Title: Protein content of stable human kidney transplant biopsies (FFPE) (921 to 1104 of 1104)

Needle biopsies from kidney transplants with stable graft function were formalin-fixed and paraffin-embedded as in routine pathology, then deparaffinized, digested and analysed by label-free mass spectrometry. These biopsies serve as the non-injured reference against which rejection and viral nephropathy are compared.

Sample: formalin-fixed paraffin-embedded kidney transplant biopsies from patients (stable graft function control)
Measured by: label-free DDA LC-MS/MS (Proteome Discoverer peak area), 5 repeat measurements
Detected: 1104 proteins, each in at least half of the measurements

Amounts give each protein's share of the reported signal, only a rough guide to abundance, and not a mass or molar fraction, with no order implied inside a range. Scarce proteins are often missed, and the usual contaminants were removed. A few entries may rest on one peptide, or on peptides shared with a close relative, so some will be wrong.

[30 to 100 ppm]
gene	accession	description
AARS1	P49588	Alanine--tRNA ligase, cytoplasmic
ACLY	P53396	ATP-citrate synthase
AHCYL1	O43865	S-adenosylhomocysteine hydrolase-like protein 1
AHSG	P02765	Alpha-2-HS-glycoprotein
APOC3	P02656	Apolipoprotein C-III
ARL6IP5	O75915	PRA1 family protein 3
AZGP1	P25311	Zinc-alpha-2-glycoprotein
BCAM	P50895	Basal cell adhesion molecule
CAPG	P40121	Macrophage-capping protein
CCT6A	P40227	T-complex protein 1 subunit zeta
COL6A1	P12109	Collagen alpha-1(VI) chain
COPB2	P35606	Coatomer subunit beta'
COPS4	Q9BT78	COP9 signalosome complex subunit 4
COQ8A	Q8NI60	Atypical kinase COQ8A, mitochondrial
CORO1B	Q9BR76	Coronin-1B
CRIP2	P52943	Cysteine-rich protein 2
CSRP2	Q16527	Cysteine and glycine-rich protein 2
CST3	P01034	Cystatin-C
CTNNB1	P35222	Catenin beta-1
CTSH	P09668	Pro-cathepsin H
CYB5B	O43169	Cytochrome b5 type B
DDX1	Q92499	ATP-dependent RNA helicase DDX1
DDX3X	O00571	ATP-dependent RNA helicase DDX3X
DHX15	O43143	ATP-dependent RNA helicase DHX15
DSP	P15924	Desmoplakin
DYNC1H1	Q14204	Cytoplasmic dynein 1 heavy chain 1
EPS8L2	Q9H6S3	Epidermal growth factor receptor kinase substrate 8-like protein 2
ETFDH	Q16134	Electron transfer flavoprotein-ubiquinone oxidoreductase, mitochondrial
FARP1	Q9Y4F1	FERM, ARHGEF and pleckstrin domain-containing protein 1
FBL	P22087	rRNA 2'-O-methyltransferase fibrillarin
FERMT2	Q96AC1	Fermitin family homolog 2
FKBP4	Q02790	Peptidyl-prolyl cis-trans isomerase FKBP4
GIPC2	Q8TF65	PDZ domain-containing protein GIPC2
GLB1	P16278	Beta-galactosidase
GSTM2	P28161	Glutathione S-transferase Mu 2
HDAC6	Q9UBN7	Protein deacetylase HDAC6
HEBP1	Q9NRV9	Heme-binding protein 1
HLA-DRA	P01903	HLA class II histocompatibility antigen, DR alpha chain
HLA-DRB1	P01911	HLA class II histocompatibility antigen, DRB1 beta chain
HMGB1	P09429	High mobility group protein B1
IBA57	Q5T440	Iron-sulfur cluster assembly factor IBA57, mitochondrial
ILK	Q13418	Scaffold protein ILK
IMMT	Q16891	MICOS complex subunit MIC60
IQGAP1	P46940	Ras GTPase-activating-like protein IQGAP1
IQGAP2	Q13576	Ras GTPase-activating-like protein IQGAP2
KHSRP	Q92945	Far upstream element-binding protein 2
KPNB1	Q14974	Importin subunit beta-1
LAMB1	P07942	Laminin subunit beta-1
MAPK14	Q16539	Mitogen-activated protein kinase 14
MLEC	Q14165	Malectin
MT-ND4	P03905	NADH-ubiquinone oxidoreductase chain 4
MT-ND5	P03915	NADH-ubiquinone oxidoreductase chain 5
MTCH1	Q9NZJ7	Mitochondrial carrier homolog 1
MYH10	P35580	Myosin-10
NAGK	Q9UJ70	N-acetyl-D-glucosamine kinase
NSFL1C	Q9UNZ2	NSFL1 cofactor p47
PAICS	P22234	Bifunctional phosphoribosylaminoimidazole carboxylase/phosphoribosylaminoimidazole succinocarboxamide synthetase
PDIA4	P13667	Protein disulfide-isomerase A4
PDZK1IP1	Q13113	PDZK1-interacting protein 1
PHYHD1	Q5SRE7	Phytanoyl-CoA dioxygenase domain-containing protein 1
PPCS	Q9HAB8	Phosphopantothenate--cysteine ligase
PPM1A	P35813	Protein phosphatase 1A
PPP2R1A	P30153	Serine/threonine-protein phosphatase 2A 65 kDa regulatory subunit A alpha isoform
PRKAG1	P54619	5'-AMP-activated protein kinase subunit gamma-1
PSMB2	P49721	Proteasome subunit beta type-2
PSMB4	P28070	Proteasome subunit beta type-4
PSMB7	Q99436	Proteasome subunit beta type-7
PSMC4	P43686	26S proteasome regulatory subunit 6B
PSMC5	P62195	26S proteasome regulatory subunit 8
PXMP2	Q9NR77	Peroxisomal membrane protein 2
QNG1	Q5T6V5	Queuosine 5'-phosphate N-glycosylase/hydrolase
RAB18	Q9NP72	Ras-related protein Rab-18
RAB21	Q9UL25	Ras-related protein Rab-21
RPN1	P04843	Dolichyl-diphosphooligosaccharide--protein glycosyltransferase subunit 1
RPS6KA2	Q15349	Ribosomal protein S6 kinase alpha-2
RRBP1	Q9P2E9	Ribosome-binding protein 1
RTCA	O00442	RNA 3'-terminal phosphate cyclase
RTCB	Q9Y3I0	RNA-splicing ligase RtcB homolog
RUVBL2	Q9Y230	RuvB-like 2
SEPTIN7	Q16181	Septin-7
SERPINB1	P30740	Leukocyte elastase inhibitor
SND1	Q7KZF4	Staphylococcal nuclease domain-containing protein 1
SNF8	Q96H20	Vacuolar-sorting protein SNF8
SNX1	Q13596	Sorting nexin-1
SSBP1	Q04837	Single-stranded DNA-binding protein, mitochondrial
SURF4	O15260	Surfeit locus protein 4
TLN1	Q9Y490	Talin-1
TMX4	Q9H1E5	Thioredoxin-related transmembrane protein 4
TNS2	Q63HR2	Tensin-2
TOMM40	O96008	Mitochondrial import receptor subunit TOM40 homolog
UCHL3	P15374	Ubiquitin carboxyl-terminal hydrolase isozyme L3
USO1	O60763	General vesicular transport factor p115
VARS1	P26640	Valine--tRNA ligase
VPS29	Q9UBQ0	Vacuolar protein sorting-associated protein 29
XYLB	O75191	Xylulose kinase
YBX1	P67809	Y-box-binding protein 1

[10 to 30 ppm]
gene	accession	protein_name
AK1	P00568	Adenylate kinase isoenzyme 1
ARCN1	P48444	Coatomer subunit delta
ATP2A2	P16615	Sarcoplasmic/endoplasmic reticulum calcium ATPase 2
ATP6V0C	P27449	V-type proton ATPase 16 kDa proteolipid subunit c
BCAP31	P51572	B-cell receptor-associated protein 31
CAVIN1	Q6NZI2	Caveolae-associated protein 1
CHMP6	Q96FZ7	Charged multivesicular body protein 6
CLINT1	Q14677	Clathrin interactor 1
CNN1	P51911	Calponin-1
CPNE1	Q99829	Copine-1
CTSS	P25774	Cathepsin S
CTTN	Q14247	Src substrate cortactin
DBT	P11182	Lipoamide acyltransferase component of branched-chain alpha-keto acid dehydrogenase complex, mitochondrial
DHODH	Q02127	Dihydroorotate dehydrogenase (quinone), mitochondrial
DHRS7B	Q6IAN0	Dehydrogenase/reductase SDR family member 7B
DYNC1I2	Q13409	Cytoplasmic dynein 1 intermediate chain 2
EML2	O95834	Echinoderm microtubule-associated protein-like 2
ENOSF1	Q7L5Y1	Mitochondrial enolase superfamily member 1
EPRS1	P07814	Bifunctional glutamate/proline--tRNA ligase
FAAH2	Q6GMR7	Fatty-acid amide hydrolase 2
FARSA	Q9Y285	Phenylalanine--tRNA ligase alpha subunit
FNTA	P49354	Protein farnesyltransferase/geranylgeranyltransferase type-1 subunit alpha
GAA	P10253	Lysosomal alpha-glucosidase
GMPR2	Q9P2T1	GMP reductase 2
GNB1	P62873	Guanine nucleotide-binding protein G(I)/G(S)/G(T) subunit beta-1
GNB3	P16520	Guanine nucleotide-binding protein G(I)/G(S)/G(T) subunit beta-3
GPAT3	Q53EU6	Glycerol-3-phosphate acyltransferase 3
GPHN	Q9NQX3	Gephyrin
HDGF	P51858	Hepatoma-derived growth factor
HMOX1	P09601	Heme oxygenase 1
HNRNPAB	Q99729	Heterogeneous nuclear ribonucleoprotein A/B
HNRNPL	P14866	Heterogeneous nuclear ribonucleoprotein L
HSD17B11	Q8NBQ5	Estradiol 17-beta-dehydrogenase 11
LAMA5	O15230	Laminin subunit alpha-5
LGALS3BP	Q08380	Galectin-3-binding protein
LRBA	P50851	Lipopolysaccharide-responsive and beige-like anchor protein
MAP2K1	Q02750	Dual specificity mitogen-activated protein kinase kinase 1
MIOX	Q9UGB7	Inositol oxygenase
MRPL18	Q9H0U6	Large ribosomal subunit protein uL18m
MRPL46	Q9H2W6	Large ribosomal subunit protein mL46
MRPS22	P82650	Small ribosomal subunit protein mS22
MTDH	Q86UE4	Protein LYRIC
MYO1C	O00159	Unconventional myosin-Ic
NANS	Q9NR45	N-acetylneuraminate-9-phosphate synthase
NAP1L4	Q99733	Nucleosome assembly protein 1-like 4
NDUFA7	O95182	NADH dehydrogenase [ubiquinone] 1 alpha subcomplex subunit 7
NHERF2	Q15599	Na(+)/H(+) exchange regulatory cofactor NHE-RF2
PA2G4	Q9UQ80	Proliferation-associated protein 2G4
PCMT1	P22061	Protein-L-isoaspartate(D-aspartate) O-methyltransferase
PPP1R7	Q15435	Protein phosphatase 1 regulatory subunit 7
PRKAR1A	P10644	cAMP-dependent protein kinase type I-alpha regulatory subunit
PSAP	P07602	Prosaposin
RPA2	P15927	Replication protein A 32 kDa subunit
RPL17	P18621	Large ribosomal subunit protein uL22
RPS21	P63220	Small ribosomal subunit protein eS21
SEC13	P55735	Protein SEC13 homolog
SEC24C	P53992	Protein transport protein Sec24C
SEPTIN9	Q9UHD8	Septin-9
SH3BGRL	O75368	Adapter SH3BGRL
SNRPD2	P62316	Small nuclear ribonucleoprotein Sm D2
STXBP2	Q15833	Syntaxin-binding protein 2
SUMF2	Q8NBJ7	Inactive C-alpha-formylglycine-generating enzyme 2
TBCB	Q99426	Tubulin-folding cofactor B
TMX1	Q9H3N1	Thioredoxin-related transmembrane protein 1
TP53I3	Q53FA7	Quinone oxidoreductase PIG3
TRIM28	Q13263	Transcription intermediary factor 1-beta
UGGT1	Q9NYU2	UDP-glucose:glycoprotein glucosyltransferase 1
UNC45A	Q9H3U1	Protein unc-45 homolog A
USP14	P54578	Ubiquitin carboxyl-terminal hydrolase 14
XRCC5	P13010	X-ray repair cross-complementing protein 5

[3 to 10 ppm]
gene	accession	protein
ACBD5	Q5T8D3	Acyl-CoA-binding domain-containing protein 5
CAMK2D	Q13557	Calcium/calmodulin-dependent protein kinase type II subunit delta
DDB1	Q16531	DNA damage-binding protein 1
DDX6	P26196	Probable ATP-dependent RNA helicase DDX6
EIF4E	P06730	Eukaryotic translation initiation factor 4E
EMC2	Q15006	ER membrane protein complex subunit 2
FDXR	P22570	NADPH:adrenodoxin oxidoreductase, mitochondrial
FLOT1	O75955	Flotillin-1
GHITM	Q9H3K2	Growth hormone-inducible transmembrane protein
LARS2	Q15031	Leucine--tRNA ligase, mitochondrial
LUC7L2	Q9Y383	Putative RNA-binding protein Luc7-like 2
PMPCA	Q10713	Mitochondrial-processing peptidase subunit alpha
SLC22A5	O76082	Organic cation/carnitine transporter 2
SRPRB	Q9Y5M8	Signal recognition particle receptor subunit beta
TOMM22	Q9NS69	Mitochondrial import receptor subunit TOM22 homolog
TOMM70	O94826	Mitochondrial import receptor subunit TOM70
USP9X	Q93008	Ubiquitin carboxyl-terminal hydrolase 9X

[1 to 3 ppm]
symbol	protein_id	protein_name
GNA13	Q14344	Guanine nucleotide-binding protein subunit alpha-13